HSR201-like protein (dl3740c), Arabidopsis thaliana [O23392]

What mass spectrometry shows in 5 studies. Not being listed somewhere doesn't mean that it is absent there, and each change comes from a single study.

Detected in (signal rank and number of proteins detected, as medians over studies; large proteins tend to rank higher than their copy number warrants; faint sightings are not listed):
- seed; #710 of 7800 (1 study)

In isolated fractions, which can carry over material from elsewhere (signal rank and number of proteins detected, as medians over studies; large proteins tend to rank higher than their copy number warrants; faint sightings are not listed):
- seed, polysomes; #310 of 5300 (1 study)
- seed, monosomes; #1400 of 6300 (1 study)

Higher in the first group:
- G. diazotrophicus PAL5 volatiles (21 days) vs no volatiles, in roots of Arabidopsis thaliana seedlings: 2.3x (n=3)
- imbibed (48 h) vs after-ripened seeds, monosomal fraction, in seeds of Arabidopsis thaliana accession Cvi-0: 2.3x (n=3)
- Cvi-0 vs Col-0, imbibed seeds, monosomal fraction, in seeds of Arabidopsis thaliana accession Cvi-0 vs seeds of Arabidopsis thaliana accession Col-0: 2.4x (n=3)
- lincomycin vs untreated, in Col-0, in 6-day-old Arabidopsis thaliana Col-0 seedlings: 2.2x (n=3)
- lincomycin vs untreated, in gun1-102 mutant, in 6-day-old Arabidopsis thaliana gun1-102 mutant seedlings: 2.5x (n=3)

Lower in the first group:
- var1-1 mutant vs wild type, under cold stress at 12 °C, in whole Arabidopsis thaliana plants: 1.8x (n=3)